Gallus gallus TRIM7.2 (Tripartite motif protein 7)

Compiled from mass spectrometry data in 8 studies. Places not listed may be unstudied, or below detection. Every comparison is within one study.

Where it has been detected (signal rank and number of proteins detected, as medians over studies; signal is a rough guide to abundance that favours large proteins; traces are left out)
* bursa of Fabricius (Gallus gallus with Reticuloendotheliosis virus) [no. 1400 of 5600 (1 study)]
* DT40 cells [no. 1300 of 5100 (2 studies, 1200 to 1400)]
* midbrain [no. 1500 of 5800 (1 study)]
* embryonic fibroblasts [no. 1200 of 2300 (1 study)]
* chondrogenic micromass culture [no. 2400 of 5900 (1 study)]
* brain [no. 2500 of 6300 (1 study)]

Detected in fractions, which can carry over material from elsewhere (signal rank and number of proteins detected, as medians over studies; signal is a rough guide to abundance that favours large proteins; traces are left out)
* DT40 cells, chromatin [no. 1400 of 5700 (1 study)]

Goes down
* day 15 vs day 1 of chondrogenic culture [chondrogenic micromass cultures from chicken embryonic limb bud chondroprogenitor cells]: 1.7× (n=3)

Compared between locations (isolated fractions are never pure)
* migrasomes (trypsin) vs cell body [Gallus gallus embryo cells]: 1.4× lower (n=2)